## Aconitic acid (entries 1 to 150 of 301)

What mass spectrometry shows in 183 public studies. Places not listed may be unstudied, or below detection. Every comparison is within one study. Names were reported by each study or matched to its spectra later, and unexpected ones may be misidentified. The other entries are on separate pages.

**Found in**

  blood plasma (Homo sapiens) | 19 studies
  blood serum (Mus musculus) | 16 studies
  liver (Mus musculus) | 10 studies
  blood serum (Homo sapiens) | 6 studies
  blood plasma (Mus musculus) | 6 studies
  heart (Mus musculus) | 6 studies
  infected red blood cells (Plasmodium falciparum with Homo sapiens) | 6 studies
  urine (Homo sapiens) | 4 studies
  kidney (Mus musculus) | 4 studies
  cerebrospinal fluid (Homo sapiens) | 3 studies
  feces (Homo sapiens) | 3 studies
  lung (Mus musculus) | 3 studies
  cecal contents (Mus musculus) | 3 studies
  feces (Mus musculus) | 3 studies
  bone marrow-derived macrophages (Mus musculus) | 3 studies
  skeletal muscle (Bos taurus) | 2 studies
  prostate cancer cell lines (Homo sapiens) | 2 studies
  stomach cancer cell lines (Homo sapiens) | 2 studies
  thyroid cancer cells (Homo sapiens) | 2 studies
  urinary tract cancer cells (Homo sapiens) | 2 studies
  PC-3 cells (Homo sapiens) | 2 studies
  U2OS cells (Homo sapiens) | 2 studies
  left ventricle (Homo sapiens) | 2 studies
  leaf (Lactuca sativa) | 2 studies
  cecal contents (Mus musculus with Clostridium sporogenes) | 2 studies
  feces (Mus musculus with Clostridium sporogenes) | 2 studies
  brain (Mus musculus) | 2 studies
  CD8+ T cells (Mus musculus) | 2 studies
  colon contents (Mus musculus) | 2 studies
  right ventricle (Rattus norvegicus) | 2 studies
  sea ice (microbial community) | 2 studies
  cultured cells (Acinetobacter johnsonii) | 1 study
  cultured cells (Acinetobacter radioresistens) | 1 study
  edible part (Allium cepa) | 1 study
  edible part (Allium sativum) | 1 study
  bulb (Allium sativum) | 1 study
  mature leaf (Amaranthus caudatus) | 1 study
  young leaf (Amaranthus caudatus) | 1 study
  seedling (Arabidopsis thaliana) | 1 study
  shoot (Arabidopsis thaliana) | 1 study
  inflorescence (Arabidopsis thaliana) | 1 study
  leaf (Arabidopsis thaliana) | 1 study
  root (Arabidopsis thaliana) | 1 study
  cultured cells (Auxenochlorella protothecoides) | 1 study
  edible part (Beta vulgaris) | 1 study
  blood serum (Bos taurus) | 1 study
  blood plasma (Bos taurus) | 1 study
  uterine fluid (Bos taurus) | 1 study
  hypocotyl explant (Brassica napus) | 1 study
  leaf (Brassica nigra) | 1 study
  MDCK cells (Canis lupus familiaris) | 1 study
  edible part (Capsicum annuum) | 1 study
  edible part (Cicer arietinum) | 1 study
  edible part (Daucus carota) | 1 study
  cultured cells (Escherichia coli) | 1 study
  edible part (Fragaria x ananassa) | 1 study
  fruit (Fragaria x ananassa) | 1 study
  edible part (Glycine max) | 1 study
  autonomic ganglia cancer cell lines (Homo sapiens) | 1 study
  biliary tract cancer cell lines (Homo sapiens) | 1 study
  bone cancer cell lines (Homo sapiens) | 1 study
  breast cancer cell lines (Homo sapiens) | 1 study
  central nervous system cancer cell lines (Homo sapiens) | 1 study
  endometrium cancer cell lines (Homo sapiens) | 1 study
  haematopoietic and lymphoid cancer cell lines (Homo sapiens) | 1 study
  kidney cancer cell lines (Homo sapiens) | 1 study
  large intestine cancer cell lines (Homo sapiens) | 1 study
  liver cancer cell lines (Homo sapiens) | 1 study
  lung cancer cell lines (Homo sapiens) | 1 study
  esophagus cancer cell lines (Homo sapiens) | 1 study
  ovary cancer cell lines (Homo sapiens) | 1 study
  pancreas cancer cell lines (Homo sapiens) | 1 study
  pleura cancer cell lines (Homo sapiens) | 1 study
  salivary gland cancer cell lines (Homo sapiens) | 1 study
  skin cancer cell lines (Homo sapiens) | 1 study
  soft tissue cancer cell lines (Homo sapiens) | 1 study
  upper aerodigestive tract cancer cell lines (Homo sapiens) | 1 study
  MDA-MB-468 cells (Homo sapiens) | 1 study
  neuroblastoma cell lines (Homo sapiens) | 1 study
  osteosarcoma cell lines (Homo sapiens) | 1 study
  ovarian cancer cell lines (Homo sapiens) | 1 study
  pancreatic cancer cell lines (Homo sapiens) | 1 study
  soft tissue sarcoma cells (Homo sapiens) | 1 study
  upper aerodigestive cancer cells (Homo sapiens) | 1 study
  MCF-7 cells (Homo sapiens) | 1 study
  K562 cells (Homo sapiens) | 1 study
  blood serum (Homo sapiens with Plasmodium falciparum) | 1 study
  liver (Homo sapiens) | 1 study
  breast milk (Homo sapiens) | 1 study
  jejunum lumen (Homo sapiens) | 1 study
  blood platelets (Homo sapiens) | 1 study
  HT-1080 cells (Homo sapiens) | 1 study
  HK-2 cells (Homo sapiens) | 1 study
  786-O cells (Homo sapiens) | 1 study
  786-M1A cells (Homo sapiens) | 1 study
  786-M2A cells (Homo sapiens) | 1 study
  thyroid (Homo sapiens) | 1 study
  fallopian tube epithelial cells (Homo sapiens) | 1 study
  ovarian cancer cells (Homo sapiens) | 1 study
  amniotic fluid (Homo sapiens) | 1 study
  ICC21 cells (Homo sapiens) | 1 study
  multiple myeloma cells (Homo sapiens) | 1 study
  SGBS cells (Homo sapiens) | 1 study
  peripheral blood mononuclear cells (Homo sapiens) | 1 study
  tumor-associated myeloid cells (Homo sapiens) | 1 study
  xenograft tumor (Homo sapiens with Mus musculus) | 1 study
  pulmonary artery smooth muscle cells (Homo sapiens) | 1 study
  iPSC-derived cardiomyocytes (Homo sapiens) | 1 study
  MIA PaCa-2 cells (Homo sapiens) | 1 study
  vitreous humor (Homo sapiens) | 1 study
  A-498 cells (Homo sapiens) | 1 study
  UMRC-2 cells (Homo sapiens) | 1 study
  UMRC-6 cells (Homo sapiens) | 1 study
  clear cell renal cell carcinoma (Homo sapiens) | 1 study
  kidney (Homo sapiens) | 1 study
  pancreas (Homo sapiens) | 1 study
  right atrium (Homo sapiens) | 1 study
  right ventricle (Homo sapiens) | 1 study
  MDA-MB-231 cells (Homo sapiens) | 1 study
  shoot (Hordeum vulgare) | 1 study
  edible part (Lactuca sativa) | 1 study
  blood plasma (Mirounga angustirostris) | 1 study
  bone marrow (Mus musculus) | 1 study
  cecal contents (Mus musculus with Clostridioides difficile) | 1 study
  blood serum (Mus musculus with Pseudomonas aeruginosa) | 1 study
  kidney cortex (Mus musculus) | 1 study
  urine (Mus musculus) | 1 study
  cecal contents (Mus musculus with Bacteroides thetaiotaomicron with Clostridium sporogenes with Escherichia coli) | 1 study
  cecal contents (Mus musculus with Bacteroides thetaiotaomicron with Clostridium sporogenes with Escherichia coli with Clostridioides difficile) | 1 study
  urine (Mus musculus with Anaerostipes sp.) | 1 study
  urine (Mus musculus with Citrobacter portucalensis) | 1 study
  cecal contents (Mus musculus with Bacteroides thetaiotaomicron) | 1 study
  cecal contents (Mus musculus with Anaerostipes sp.) | 1 study
  cecal contents (Mus musculus with Citrobacter portucalensis) | 1 study
  feces (Mus musculus with Bacteroides thetaiotaomicron) | 1 study
  feces (Mus musculus with Anaerostipes sp.) | 1 study
  feces (Mus musculus with Citrobacter portucalensis) | 1 study
  blood serum (Mus musculus with Bacteroides thetaiotaomicron) | 1 study
  blood serum (Mus musculus with Clostridium sporogenes) | 1 study
  blood serum (Mus musculus with Citrobacter portucalensis) | 1 study
  urine (Mus musculus with Bacteroides thetaiotaomicron with Collinsella aerofaciens with Eubacterium rectale with Parabacteroides distasonis with Edwardsiella tarda) | 1 study
  urine (Mus musculus with Bacteroides thetaiotaomicron with Collinsella aerofaciens with Eubacterium rectale with Parabacteroides distasonis with Edwardsiella tarda with Clostridium sporogenes) | 1 study
  urine (Mus musculus with Bacteroides thetaiotaomicron) | 1 study
  urine (Mus musculus with Clostridium sporogenes) | 1 study
  CD4+ T cells (Mus musculus) | 1 study
  stress erythroid progenitors (Mus musculus) | 1 study
  cecum (Mus musculus with Escherichia coli) | 1 study
  cecum (Mus musculus) | 1 study
  hematopoietic stem and progenitor cells (Mus musculus) | 1 study
  intestinal epithelial cells (Mus musculus) | 1 study